## Os01g0349400 (Serine/threonine-protein phosphatase) in Oryza sativa

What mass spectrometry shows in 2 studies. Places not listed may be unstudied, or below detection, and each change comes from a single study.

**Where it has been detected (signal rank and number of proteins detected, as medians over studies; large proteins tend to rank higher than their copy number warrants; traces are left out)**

seed: #2900 of 6000 (1 study)
leaf: #4100 of 7700 (2 studies, 3500 to 4700)

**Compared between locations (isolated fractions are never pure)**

seed vs leaf — Oryza sativa — 1.8x higher (n=3)